# WDR24 (GATOR2 complex protein WDR24) in Homo sapiens [Q96S15]

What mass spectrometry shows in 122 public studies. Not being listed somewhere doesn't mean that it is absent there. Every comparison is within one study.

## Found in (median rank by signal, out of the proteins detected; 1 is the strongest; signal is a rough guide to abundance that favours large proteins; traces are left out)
  hCMEC/D3 cells — #1400 of 3200 (1 study)
  D283 Med cells — #2400 of 9600 (1 study)
  SK-BR-3 cells — #2000 of 5600 (1 study)
  T47D cells — #2400 of 5600 (1 study)
  iPSC-derived retinal pigment epithelium — #3200 of 7600 (1 study)
  MDA-MB-231-LM2 cells — #2800 of 5600 (1 study)
  MDA-MB-468 cells — #3400 of 8200 (2 studies, 2300 to 4600)
  HMy2.C1R cells — #3400 of 7700 (1 study)
  PSN1 cells — #4000 of 8900 (1 study)
  NB1 cells — #3500 of 6700 (1 study)
  NALM-6 cells — #4000 of 8100 (1 study)
  kidney tubules — #3200 of 5000 (1 study)
  MD55A3 cells — #4000 of 7700 (1 study)
  pancreatic islets — #3900 of 6900 (1 study)
  pancreatic cancer cells — #3900 of 7000 (2 studies, 3600 to 4300)
  prefrontal cortex — #4500 of 8500 (1 study)
  MDA-MB-231 cells — #3900 of 6400 (3 studies, 2700 to 5600)
  hepatocytes — #3500 of 5200 (2 studies, 3400 to 3700)
  LS180 cells — #5100 of 11000 (1 study)
  K562 cells — #4300 of 7600 (8 studies, middle half 3500 to 4900)
  HEK293T cells — #4500 of 8100 (5 studies, 4100 to 6300)
  glioma stem cells — #4600 of 8500 (2 studies, 4400 to 4800)
  exocrine pancreas — #4100 of 6700 (1 study)
  BT-474 cells — #4400 of 7700 (2 studies, 2200 to 6600)
  kidney tubulointerstitium — #4100 of 6800 (1 study)
  kidney tubular epithelial cells — #4800 of 9200 (1 study)
  skin tumor — #4100 of 6500 (1 study)
  LNCaP cells — #4800 of 8800 (1 study)
  NCI-H660 cells — #5000 of 9500 (1 study)
  Jurkat cells — #4500 of 7700 (1 study)
  MM.1S cells — #4700 of 8300 (1 study)
  pericytes — #4200 of 6500 (1 study)
  RCC4 cells — #4100 of 6300 (1 study)
  liver — #4300 of 6900 (2 studies, 4100 to 4500)
  A375 cells — #4600 of 8000 (3 studies, 1100 to 4700)
  peripheral blood mononuclear cells — #3900 of 5700 (2 studies, 3600 to 4300)
  articular chondrocytes — #4400 of 7200 (1 study)
  induced pluripotent stem cells — #4700 of 7900 (8 studies, middle half 3900 to 5200)
  KBM-7 cells — #4600 of 7500 (1 study)
  valve interstitial cells — #4600 of 7600 (1 study)
  HAP1 cells — #5000 of 9000 (2 studies, 4200 to 5800)
  CD34+ hematopoietic stem/progenitor cells — #4400 of 7000 (1 study)
  CD4+ T cells — #4600 of 7700 (1 study)
  iPSC-derived microglia — #4400 of 6700 (2 studies, 4300 to 4500)
  mesangial cells — #4500 of 6800 (1 study)
  retinal pigment epithelium — #4600 of 7100 (1 study)
  iPSC-derived dopaminergic neurons — #5100 of 8800 (1 study)
  fibroblasts (Homo sapiens with Human betaherpesvirus 5) — #4500 of 6900 (1 study)
  pericytes (Homo sapiens with Human immunodeficiency virus 1 with Severe acute respiratory syndrome coronavirus 2) — #4400 of 6500 (1 study)
  iPSC-derived cardiomyocytes — #5100 of 8600 (2 studies, 3800 to 6400)
  cultured cancer cells — #5000 of 8300 (1 study)
  head and neck squamous cell carcinoma tumor — #5300 of 9200 (1 study)
  pericytes (Homo sapiens with Severe acute respiratory syndrome coronavirus 2) — #4500 of 6500 (1 study)
  colorectal cancer organoids — #4400 of 6400 (1 study)
  SH-SY5Y cells — #5400 of 9400 (1 study)
  LP-1 cells — #5000 of 8100 (1 study)
  SK-N-BE(2) cells — #4900 of 7600 (1 study)
  pancreatic neuroendocrine neoplasm — #4700 of 7000 (1 study)
  trophectoderm-like cells — #5200 of 8600 (1 study)
  1321N1 cells — #5900 of 11000 (1 study)
  iPSC-derived endothelial cells — #4600 of 6700 (1 study)
  organotypic epidermis — #4700 of 6700 (1 study)
  HT-1080 cells — #5400 of 8900 (1 study)
  SW480 cells — #5100 of 7800 (2 studies, 4200 to 5900)
  IMR-90 cells — #5000 of 7500 (1 study)
  MFM223 and MDA-MB-231 cells — #4800 of 6900 (1 study)
  LS1034 cells — #5100 of 7900 (1 study)
  JJN-3 cells — #5400 of 8400 (1 study)
  PANC-1 cells — #5400 of 8500 (2 studies, 4900 to 6000)
  embryoid bodies — #5800 of 9500 (1 study)
  PC-3 cells — #5600 of 9000 (1 study)
  mobilized peripheral blood CD34+ cells — #5500 of 8300 (1 study)
  HEK293 cells — #5700 of 8900 (7 studies, 2300 to 6200)
  OCI-Ly1 cells — #5400 of 7900 (1 study)
  HCT116 cells — #6400 of 11000 (1 study)
  lymphoma cell lines — #5900 of 9100 (1 study)
  foreskin fibroblasts — #5900 of 8800 (1 study)
  MCF7 cells — #5800 of 8600 (1 study)
  Huh7 cells — #6600 of 11000 (1 study)
  HEK293 Flp-In cells — #5900 of 8400 (1 study)
  SK-MEL-28 cells — #6900 of 11000 (1 study)

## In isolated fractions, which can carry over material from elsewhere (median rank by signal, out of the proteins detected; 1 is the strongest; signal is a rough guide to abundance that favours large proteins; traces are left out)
  IMR-90 cells, soluble fraction — #1000 of 7100 (1 study)

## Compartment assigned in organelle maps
  high-density nucleosol, including ribosome (UniProt gives lysosome) — HCC827 cells, MCF7 cells, NCI-H322 cells, U251 cells
  ribosome (UniProt gives lysosome) — SGBS adipocytes, CFBE41o- cells

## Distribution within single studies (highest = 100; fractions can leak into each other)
  HCC1419 cells 100, MDA-MB-157 cells 74, T47D cells 73, BT-20 cells 72, down to CAL-51 cells 56

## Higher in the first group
  auxin-induced UPF1 depletion (24 h) vs DMSO, in human HCT116 cells with auxin-inducible degron-tagged UPF1: 1.8× (n=4)
  day 10 of neuronal differentiation vs undifferentiated iPSCs, in human KOLF2.1J iPSCs differentiated into neurons in culture: 65× (n=5)
  day 21 of neuronal differentiation vs undifferentiated iPSCs, in human KOLF2.1J iPSCs differentiated into neurons in culture: 58× (n=5)
  long-term estrogen-deprived (LTED) vs parental, both serum-starved and unstimulated, in human MCF7 breast cancer cells: 1.5× (n=3)
  long-term estrogen-deprived (LTED) cells in their own estrogen-free medium vs parental cells in normal medium, in human MCF7 breast cancer cells: 2.1× (n=3)
  long-term estrogen deprivation vs parental regular medium, in human MCF7 breast cancer cells: 2.7× (n=3)
  day 3 vs day 0 of neuronal induction, 3D culture, in human ReNcell neural stem cells differentiated into neurons: 1.4× (n=2)
  day 18 vs day 0 of neuronal induction, 3D culture, in human ReNcell neural stem cells differentiated into neurons: 1.5× (n=2)
  palbociclib 6 days vs 2 days, in human RPE1 cells arrested in G1 with palbociclib: 1.3× (n=3)
  acidic pH 6.4 vs pH 7.4, both in hypoxia, in human SW1222 colorectal cancer cells: 1.5× (n=3)

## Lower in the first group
  triple-negative breast tumor vs matched adjacent non-tumor tissue, in surgically resected breast tissue from patients with triple-negative breast cancer: 1.7× (n=9)
  invasive carcinoma vs FOXJ1-negative epithelium, in laser-microdissected epithelial cells from human fallopian tube lesions and high-grade serous carcinoma: 1.7× (n=6)
  DMAG-17 (3 days) vs untreated, in proliferative early-passage human IMR90 lung fibroblasts: 1.7× (n=3)
  Ngn2-induced neurons (18 days) vs hiPSCs, in human hiPSC-derived Ngn2-induced neurons vs human hiPSCs: 2.5× (n=2)
  ATP6V1E1 knockdown vs non-targeting control, in lysosomes isolated by Lyso-IP from human K562 CRISPRi cells (total lysosomal extract): 2.5× (n=3)
  5 uM brequinar (7 days) vs DMSO, in human PaTu-8902 pancreatic cancer cells: 1.3× (n=3)
  48 h after enzymatic dissociation vs undissociated monolayer, in human induced pluripotent stem cell-derived retinal pigment epithelium monolayers: 1.4× (n=3)
  prostratin vs untreated, in human U1 promonocytic cells latently infected with HIV-1: 1.4× (n=3)

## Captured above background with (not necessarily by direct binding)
  m6A-methylated ARE probe vs unmethylated probe, in RNA probe (GGACU-UUAUU ARE motif) pull-downs from lysates of activated human T cells: 2.4× (n=4, technical repeats)
  TurboID-TMEM192 vs cytosolic TurboID-NES, both after starvation and replenishment, in streptavidin pull-downs of biotinylated proteins from human Flp-In T-REx 293 cells expressing TurboID fusions: 19× (n=3)
  lysosomal APEX2 (LAMP1) vs cytosolic APEX2 (NES), in streptavidin pull-downs of APEX2-biotinylated proteins from human HEK293T cells: 7.6× (n=3)

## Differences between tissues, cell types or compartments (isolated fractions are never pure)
  nucleus vs cytosol, resting cells, in Homo sapiens CD4+ T cells: 2.7× higher (n=3)
  liver sinusoidal endothelial cells vs hepatocytes, in Homo sapiens: 11× lower (n=3)

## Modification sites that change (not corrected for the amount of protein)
  S470 phosphorylation (Q96S15): 10% serum (10 min) vs untreated, in human HaCaT cells: 14× higher (n=4)
  S470 phosphorylation (Q96S15): cisplatin for 24 h vs untreated, V5-CT45 cells, in human OVCAR5 ovarian cancer cells: 4.9× lower (n=4)
  S484 phosphorylation (Q96S15): 10% serum (10 min) vs untreated, in human cardiac myocytes (HCM) in culture: 2.8× higher (n=4)
  S484 phosphorylation (Q96S15): 10% serum (10 min) vs untreated, in human HaCaT cells: 16× higher (n=4)
  S496 phosphorylation (Q96S15): 10% serum (10 min) vs untreated, in human BT-474 cells: 2.2× higher (n=4)
  T464 phosphorylation (Q96S15): 10% serum (10 min) vs untreated, in human ML-1 cells: 3.3× higher (n=4)
  T581 phosphorylation (Q96S15): 2 µM rosiglitazone vs solvent control, in differentiated human SGBS adipocytes at day 12: 2.5× higher (n=4)
  T581 phosphorylation (Q96S15): differentiated adipocytes (solvent) vs preadipocytes, in differentiated human SGBS adipocytes at day 12 vs human SGBS preadipocytes: 2.7× higher (n=4)